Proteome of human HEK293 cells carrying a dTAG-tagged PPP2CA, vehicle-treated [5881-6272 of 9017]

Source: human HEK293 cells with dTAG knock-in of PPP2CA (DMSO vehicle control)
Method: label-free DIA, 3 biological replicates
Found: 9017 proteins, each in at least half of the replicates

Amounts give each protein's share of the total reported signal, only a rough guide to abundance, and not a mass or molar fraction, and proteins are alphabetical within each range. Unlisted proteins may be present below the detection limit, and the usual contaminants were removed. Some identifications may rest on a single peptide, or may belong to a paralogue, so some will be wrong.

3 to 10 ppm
gene_name,protein
ABHD12,Lysophosphatidylserine lipase ABHD12
ABHD16A,Phosphatidylserine lipase ABHD16A
ACAD8,"Isobutyryl-CoA dehydrogenase, mitochondrial"
ACBD7,Acyl-CoA-binding domain-containing protein 7
ACD,Adrenocortical dysplasia protein homolog
AFG1L,AFG1-like ATPase
AKAP10,"A-kinase anchor protein 10, mitochondrial"
AKIRIN2,Akirin-2
AKT3,RAC-gamma serine/threonine-protein kinase
ALDH4A1,"Delta-1-pyrroline-5-carboxylate dehydrogenase, mitochondrial"
ALKBH8,tRNA (carboxymethyluridine(34)-5-O)-methyltransferase ALKBH8
AMMECR1/AMMECR1L,Nuclear protein AMMECR1
ANAPC13,Anaphase-promoting complex subunit 13
ANKRD27,Ankyrin repeat domain-containing protein 27
ANKRD44,Serine/threonine-protein phosphatase 6 regulatory ankyrin repeat subunit B
APBA2,Amyloid-beta A4 precursor protein-binding family A member 2
APH1A,Gamma-secretase subunit APH-1A
ARHGAP21,Rho GTPase-activating protein 21
ARMH3,Armadillo-like helical domain-containing protein 3
ASNSD1,Asparagine synthetase domain-containing protein 1
ATF7,Cyclic AMP-dependent transcription factor ATF-7
ATL3,Atlastin-3
ATP9B,Probable phospholipid-transporting ATPase IIB
ATRIP,ATR-interacting protein
BACH1,Transcription regulator protein BACH1
BAD,Bcl2-associated agonist of cell death
BBS7,BBSome complex member BBS7
BCL7B,B-cell CLL/lymphoma 7 protein family member B
BCL9,B-cell CLL/lymphoma 9 protein
BLOC1S6,Biogenesis of lysosome-related organelles complex 1 subunit 6
BRCA1,Breast cancer type 1 susceptibility protein
BTBD9,BTB/POZ domain-containing protein 9
BTG3,Protein BTG3
BTN2A1,Butyrophilin subfamily 2 member A1
C15orf61,Uncharacterized protein C15orf61
C19orf54,
C1GALT1,Glycoprotein-N-acetylgalactosamine 3-beta-galactosyltransferase 1
C2CD2,C2 domain-containing protein 2
C6orf120,UPF0669 protein C6orf120
CACTIN,Splicing factor Cactin
CAMKK2,Calcium/calmodulin-dependent protein kinase kinase 2
CCDC71,Coiled-coil domain-containing protein 71
CCDC71L,Coiled-coil domain-containing protein 71L
CD58,Lymphocyte function-associated antigen 3
CD9,CD9 antigen
CDCA3,Cell division cycle-associated protein 3
CDR2,Cerebellar degeneration-related protein 2
CEMIP2,Cell surface hyaluronidase CEMIP2
CENPH,Centromere protein H
CENPI,Centromere protein I
CEP152,Centrosomal protein of 152 kDa
CHN1,N-chimaerin
CHPF,Chondroitin sulfate synthase 2
CIAO3,Cytosolic iron-sulfur assembly component 3
CKAP2L,Cytoskeleton-associated protein 2-like
CLIP2,CAP-Gly domain-containing linker protein 2
CLN8,Protein CLN8
CLTCL1,Clathrin heavy chain 2
CNNM4,Metal transporter CNNM4
CNTNAP1,Contactin-associated protein 1
COA1,Cytochrome c oxidase assembly factor 1 homolog
COL18A1,Collagen alpha-1(XVIII) chain
COL4A2,Collagen alpha-2(IV) chain
COMMD6,COMM domain-containing protein 6
COQ3,"Ubiquinone biosynthesis O-methyltransferase, mitochondrial"
COQ5,"2-methoxy-6-polyprenyl-1,4-benzoquinol methylase, mitochondrial"
COQ9,"Ubiquinone biosynthesis protein COQ9, mitochondrial"
CPT1A,"Carnitine O-palmitoyltransferase 1, liver isoform"
CRELD1,Protein disulfide isomerase CRELD1
CROCC,Rootletin
CROT,Peroxisomal carnitine O-octanoyltransferase
CSNK1G3,Casein kinase I isoform gamma-3
CSPG4,Chondroitin sulfate proteoglycan 4
CST3,Cystatin-C
CYLD,Ubiquitin carboxyl-terminal hydrolase CYLD
DCAF11,DDB1- and CUL4-associated factor 11
DCAF12,DDB1- and CUL4-associated factor 12
DCAF15,DDB1- and CUL4-associated factor 15
DENND1A,DENN domain-containing protein 1A
DENND4C,DENN domain-containing protein 4C
DGKE,Diacylglycerol kinase epsilon
DGKH,Diacylglycerol kinase eta
DGKZ,Diacylglycerol kinase zeta
DIPK1B,Divergent protein kinase domain 1B
DIS3L,DIS3-like exonuclease 1
DMAC2,Distal membrane-arm assembly complex protein 2
DMAC2L,"ATP synthase subunit s, mitochondrial"
DMTN,Dematin
DMXL1,DmX-like protein 1
DNAJC16,DnaJ homolog subfamily C member 16
DNMT3B,DNA (cytosine-5)-methyltransferase 3B
DOCK5,Dedicator of cytokinesis protein 5
DOK1,Docking protein 1
DONSON,Protein downstream neighbor of Son
DPH7,Diphthine methyltransferase
DPP7,Dipeptidyl peptidase 2
DPY19L3,Protein C-mannosyl-transferase DPY19L3
EBF3,Transcription factor COE3
EFR3A,Protein EFR3 homolog A
EIF4E3,Eukaryotic translation initiation factor 4E type 3
EIF4EBP2,Eukaryotic translation initiation factor 4E-binding protein 2
EIF5A2,Eukaryotic translation initiation factor 5A-2
ELF1,ETS-related transcription factor Elf-1
EME1,Structure-specific endonuclease subunit EME1
ENPP4,Bis(5'-adenosyl)-triphosphatase ENPP4
EPB41L4B/EPB41L5,Band 4.1-like protein 4B
EPC2,Enhancer of polycomb homolog 2
EPHA3,Ephrin type-A receptor 3
EPS8L2,Epidermal growth factor receptor kinase substrate 8-like protein 2
ERAP1,Endoplasmic reticulum aminopeptidase 1
F13A1,Coagulation factor XIII A chain
FADS2,Acyl-CoA 6-desaturase
FAM118B,Protein FAM118B
FAS,Tumor necrosis factor receptor superfamily member 6
FBRS,Probable fibrosin-1
FER,Tyrosine-protein kinase Fer
FGD1,"FYVE, RhoGEF and PH domain-containing protein 1"
FGFR1OP2,FGFR1 oncogene partner 2
FKBPL,FK506-binding protein-like
FMC1,Protein FMC1 homolog
FOXP1,Forkhead box protein P1
FOXRED2,FAD-dependent oxidoreductase domain-containing protein 2
FRMD8,FERM domain-containing protein 8
FSTL1,Follistatin-related protein 1
FTL,Ferritin light chain
GAP43,Neuromodulin
GCC1,GRIP and coiled-coil domain-containing protein 1
GFOD1/GFOD2,Glucose-fructose oxidoreductase domain-containing protein 1
GID4,Glucose-induced degradation protein 4 homolog
GK5,Glycerol kinase 5
GPR50,Melatonin-related receptor
GPRASP2,G-protein coupled receptor-associated sorting protein 2
GRB10,Growth factor receptor-bound protein 10
GRN,Progranulin
GSDME,Gasdermin-E
GSE1,Genetic suppressor element 1
GTPBP6,Putative GTP-binding protein 6
H6PD,GDH/6PGL endoplasmic bifunctional protein
HCFC2,Host cell factor 2
HECTD4,Probable E3 ubiquitin-protein ligase HECTD4
HELZ2,3'-5' exoribonuclease HELZ2
HERC1,Probable E3 ubiquitin-protein ligase HERC1
HOMEZ,Homeobox and leucine zipper protein Homez
HOXA5,Homeobox protein Hox-A5
HPS3,BLOC-2 complex member HPS3
HS6ST2,Heparan-sulfate 6-O-sulfotransferase 2
HSCB,Iron-sulfur cluster co-chaperone protein HscB
HSD17B7,3-keto-steroid reductase/17-beta-hydroxysteroid dehydrogenase 7
IAH1,Isoamyl acetate-hydrolyzing esterase 1 homolog
ICAM5,Intercellular adhesion molecule 5
ICE1,Little elongation complex subunit 1
ICE2,Little elongation complex subunit 2
IFT122,Intraflagellar transport protein 122 homolog
IFT22,Intraflagellar transport protein 22 homolog
IFT81,Intraflagellar transport protein 81 homolog
IGF2,Insulin-like growth factor 2
INO80,Chromatin-remodeling ATPase INO80
IQCJ-SCHIP1/SCHIP1,IQCJ-SCHIP1 readthrough transcript protein
ISCA1,"Iron-sulfur cluster assembly 1 homolog, mitochondrial"
ITGA2,Integrin alpha-2
ITPRIP,"Inositol 1,4,5-trisphosphate receptor-interacting protein"
JADE3,Protein Jade-3
JMJD1C,Probable JmjC domain-containing histone demethylation protein 2C
KBTBD2,Kelch repeat and BTB domain-containing protein 2
KBTBD6/KBTBD7,Kelch repeat and BTB domain-containing protein 6
KCNAB2,Voltage-gated potassium channel subunit beta-2
KDM6A,Lysine-specific demethylase 6A
KHNYN,Protein KHNYN
KIAA1191,Putative monooxygenase p33MONOX
KIF13B,Kinesin-like protein KIF13B
KIF14,Kinesin-like protein KIF14
KIN,DNA/RNA-binding protein KIN17
KLHDC3,Kelch domain-containing protein 3
KPTN,KICSTOR complex protein kaptin
KRTCAP2,Dolichyl-diphosphooligosaccharide--protein glycosyltransferase subunit KCP2
KYAT1,Kynurenine--oxoglutarate transaminase 1
LDB1,LIM domain-binding protein 1
LDLR,Low-density lipoprotein receptor
LETMD1,LETM1 domain-containing protein 1
LLGL2,LLGL scribble cell polarity complex component 2
LMCD1,LIM and cysteine-rich domains protein 1
LPCAT4,Lysophospholipid acyltransferase LPCAT4
LPIN1,Phosphatidate phosphatase LPIN1
LRIF1,Ligand-dependent nuclear receptor-interacting factor 1
LRRC8E,Volume-regulated anion channel subunit LRRC8E
LUM,Lumican
LYSMD2,LysM and putative peptidoglycan-binding domain-containing protein 2
MAML1,Mastermind-like protein 1
MAN1B1,"Endoplasmic reticulum mannosyl-oligosaccharide 1,2-alpha-mannosidase"
MANEA,"Glycoprotein endo-alpha-1,2-mannosidase"
MB21D2,Nucleotidyltransferase MB21D2
MBD4,Methyl-CpG-binding domain protein 4
MCCC1,"Methylcrotonoyl-CoA carboxylase subunit alpha, mitochondrial"
MCRS1,Microspherule protein 1
MCUR1,Mitochondrial calcium uniporter regulator 1
MDK,Midkine
MED11,Mediator of RNA polymerase II transcription subunit 11
MED26,Mediator of RNA polymerase II transcription subunit 26
MEIS1,Homeobox protein Meis1
METTL17,"Ribosome assembly protein METTL17, mitochondrial"
METTL7B,
MIA2,Melanoma inhibitory activity protein 2
MICU2,"Calcium uptake protein 2, mitochondrial"
MLXIP,MLX-interacting protein
MON1A,Vacuolar fusion protein MON1 homolog A
MON1B,Vacuolar fusion protein MON1 homolog B
MPDZ,Multiple PDZ domain protein
MSL1,Male-specific lethal 1 homolog
MSRB3,Methionine-R-sulfoxide reductase B3
MTIF3,"Translation initiation factor IF-3, mitochondrial"
MTMR12,Myotubularin-related protein 12
MTMR14,"Phosphatidylinositol-3,5-bisphosphate 3-phosphatase MTMR14"
MTNAP1,Mitochondrial nucleoid-associated protein 1
MTO1,"5-taurinomethyluridine-[tRNA] synthase subunit MTO1, mitochondrial"
MXI1,Max-interacting protein 1
N4BP1,NEDD4-binding protein 1
NABP2,SOSS complex subunit B1
NAGLU,Alpha-N-acetylglucosaminidase
NAV1,Neuron navigator 1
NCOA7,Nuclear receptor coactivator 7
NEBL,Nebulette
NEMP1,Nuclear envelope integral membrane protein 1
NFATC1,"Nuclear factor of activated T-cells, cytoplasmic 1"
NFKBIE,NF-kappa-B inhibitor epsilon
NFX1,Transcriptional repressor NF-X1
NME4,"Nucleoside diphosphate kinase, mitochondrial"
NOL3,Nucleolar protein 3
NQO2,Ribosyldihydronicotinamide dehydrogenase [quinone]
NR2C2,Nuclear receptor subfamily 2 group C member 2
NRP1,Neuropilin-1
NSMAF,Protein FAN
NUDT4B,Diphosphoinositol polyphosphate phosphohydrolase NUDT4B
NUDT8,Mitochondrial coenzyme A diphosphatase NUDT8
ORC1,Origin recognition complex subunit 1
OTULINL,Inactive ubiquitin thioesterase OTULINL
PANK3,Pantothenate kinase 3
PANX1,Pannexin-1
PARL,"Presenilin-associated rhomboid-like protein, mitochondrial"
PASK,PAS domain-containing serine/threonine-protein kinase
PAX6,Paired box protein Pax-6
PDF,"Peptide deformylase, mitochondrial"
PGAP4,GPI-N-acetylgalactosamine transferase PGAP4
PHC3,Polyhomeotic-like protein 3
PHLDA2,Pleckstrin homology-like domain family A member 2
PHYHD1,Phytanoyl-CoA dioxygenase domain-containing protein 1
PIAS4,E3 SUMO-protein ligase PIAS4
PIK3R2,Phosphatidylinositol 3-kinase regulatory subunit beta
PIKFYVE,1-phosphatidylinositol 3-phosphate 5-kinase
PISD,"Phosphatidylserine decarboxylase proenzyme, mitochondrial"
PLCD3,"1-phosphatidylinositol 4,5-bisphosphate phosphodiesterase delta-3"
PLXNA2,Plexin-A2
PMF1,Polyamine-modulated factor 1
PNKD,Probable thioesterase PNKD
PNPLA6,Patatin-like phospholipase domain-containing protein 6
PODXL2,Podocalyxin-like protein 2
POP5,Ribonuclease P/MRP protein subunit POP5
PPFIA3,Liprin-alpha-3
PPIP5K1/PPIP5K2,Inositol hexakisphosphate and diphosphoinositol-pentakisphosphate kinase 1
PPP1R11,E3 ubiquitin-protein ligase PPP1R11
PRMT7,Protein arginine N-methyltransferase 7
PROSER2,Proline and serine-rich protein 2
PRR11,Proline-rich protein 11
PSTPIP2,Proline-serine-threonine phosphatase-interacting protein 2
PTAR1,Protein prenyltransferase alpha subunit repeat-containing protein 1
PTPMT1,Phosphatidylglycerophosphatase and protein-tyrosine phosphatase 1
PTPRA,Receptor-type tyrosine-protein phosphatase alpha
PUS3,tRNA pseudouridine(38/39) synthase
PYROXD1,Pyridine nucleotide-disulfide oxidoreductase domain-containing protein 1
R3HDM1,R3H domain-containing protein 1
R3HDM2,R3H domain-containing protein 2
RABL2A/RABL2B,Rab-like protein 2A
RAD17,Cell cycle checkpoint protein RAD17
RAD54B,DNA repair and recombination protein RAD54B
RADIL,Ras-associating and dilute domain-containing protein
RALB,Ras-related protein Ral-B
RAPGEF2,Rap guanine nucleotide exchange factor 2
RBM15B,Putative RNA-binding protein 15B
RBM38,RNA-binding protein 38
RCOR3,REST corepressor 3
RECQL4,ATP-dependent DNA helicase Q4
REEP3,Receptor expression-enhancing protein 3
REPIN1,DNA-binding protein REPIN1
RHBDD1,Rhomboid-related protein 4
RHBDD3,Rhomboid domain-containing protein 3
RHOB,Rho-related GTP-binding protein RhoB
RIPOR1,Rho family-interacting cell polarization regulator 1
RMC1,Regulator of MON1-CCZ1 complex
RMI2,RecQ-mediated genome instability protein 2
RNF149,E3 ubiquitin-protein ligase RNF149
RNF31,E3 ubiquitin-protein ligase RNF31
RNF34,E3 ubiquitin-protein ligase RNF34
ROR2,Tyrosine-protein kinase transmembrane receptor ROR2
RPS29,Small ribosomal subunit protein uS14
RUSF1,RUS family member 1
SCAI,Protein SCAI
SEC11C,Signal peptidase complex catalytic subunit SEC11C
SELENOT,Thioredoxin reductase-like selenoprotein T
SERGEF,Secretion-regulating guanine nucleotide exchange factor
SETMAR,Histone-lysine N-methyltransferase SETMAR
SGK3,Serine/threonine-protein kinase Sgk3
SGO2,Shugoshin 2
SHARPIN,Sharpin
SIK3,Serine/threonine-protein kinase SIK3
SIL1,Nucleotide exchange factor SIL1
SIN3B,Paired amphipathic helix protein Sin3b
SIX1,Homeobox protein SIX1
SKA2,Spindle and kinetochore-associated protein 2
SKI,Ski oncogene
SLC18B1,MFS-type transporter SLC18B1
SLC25A25,Mitochondrial adenyl nucleotide antiporter SLC25A25
SLC27A2,Long-chain fatty acid transport protein 2
SLC44A1,Choline transporter-like protein 1
SLC6A6/SLC6A8,Sodium- and chloride-dependent taurine transporter
SLC7A6,Y+L amino acid transporter 2
SLC9A6,Sodium/hydrogen exchanger 6
SMARCD3,SWI/SNF-related matrix-associated actin-dependent regulator of chromatin subfamily D member 3
SMYD2,N-lysine methyltransferase SMYD2
SNAPC4,snRNA-activating protein complex subunit 4
SNUPN,Snurportin-1
SNX11,Sorting nexin-11
SNX18,Sorting nexin-18
SNX8,Sorting nexin-8
SOGA1,
SP1,Transcription factor Sp1
STARD3NL,STARD3 N-terminal-like protein
STAT2,Signal transducer and activator of transcription 2
STK11,Serine/threonine-protein kinase STK11
STK17B,Serine/threonine-protein kinase 17B
STRADA,STE20-related kinase adapter protein alpha
SUFU,Suppressor of fused homolog
SUV39H2,Histone-lysine N-methyltransferase SUV39H2
SVIL,Supervillin
TADA3,Transcriptional adapter 3
TAF1C,TATA box-binding protein-associated factor RNA polymerase I subunit C
TANGO6,Transport and Golgi organization protein 6 homolog
TANK,TRAF family member-associated NF-kappa-B activator
TAPT1,Transmembrane anterior posterior transformation protein 1 homolog
TASOR2,Protein TASOR 2
TBC1D2B,TBC1 domain family member 2B
TBC1D5,TBC1 domain family member 5
TBC1D7,TBC1 domain family member 7
TBC1D8/TBC1D8B,TBC1 domain family member 8
TDRD7,Tudor domain-containing protein 7
TDRP,Testis development-related protein
TGFBRAP1,Transforming growth factor-beta receptor-associated protein 1
TLCD1,TLC domain-containing protein 1
TMEM168,Transmembrane protein 168
TMEM245,Transmembrane protein 245
TMEM256,Transmembrane protein 256
TMEM9B,Transmembrane protein 9B
TNIP1,TNFAIP3-interacting protein 1
TOR2A,
TRIM21,E3 ubiquitin-protein ligase TRIM21
TRIM36,E3 ubiquitin-protein ligase TRIM36
TRIM44,Tripartite motif-containing protein 44
TSC22D4,TSC22 domain family protein 4
TSEN2,tRNA-splicing endonuclease subunit Sen2
TSR3,18S rRNA aminocarboxypropyltransferase
TTC17,Tetratricopeptide repeat protein 17
TTC39A,Tetratricopeptide repeat protein 39A
TUBGCP5,Gamma-tubulin complex component 5
TUFT1,Tuftelin
TUSC2,Tumor suppressor candidate 2
TWNK,Twinkle mtDNA helicase
TYSND1,Peroxisomal leader peptide-processing protease
TYW1,S-adenosyl-L-methionine-dependent tRNA 4-demethylwyosine synthase TYW1
UBN2,Ubinuclein-2
UBR3,E3 ubiquitin-protein ligase UBR3
UBXN8,UBX domain-containing protein 8
ULBP2,UL16-binding protein 2
UNC13B,Protein unc-13 homolog B
USP3,Ubiquitin carboxyl-terminal hydrolase 3
VWA8,von Willebrand factor A domain-containing protein 8
WDR20,WD repeat-containing protein 20
WDR24,GATOR2 complex protein WDR24
WDR59,GATOR2 complex protein WDR59
WDSUB1,"WD repeat, SAM and U-box domain-containing protein 1"
WHAMM,"WASP homolog-associated protein with actin, membranes and microtubules"
WRAP73,WD repeat-containing protein WRAP73
YIPF6,Protein YIPF6
YY2,Transcription factor YY2
ZBED1,E3 SUMO-protein ligase ZBED1
ZBTB2,Zinc finger and BTB domain-containing protein 2
ZBTB8OS,Protein archease
ZBTB9,Zinc finger and BTB domain-containing protein 9
ZDHHC17,Palmitoyltransferase ZDHHC17
ZFYVE27,Protrudin
ZNF121,Zinc finger protein 121
ZNF292,Zinc finger protein 292
ZNF483,Zinc finger protein 483
ZNF787,Zinc finger protein 787
ZUP1,Zinc finger-containing ubiquitin peptidase 1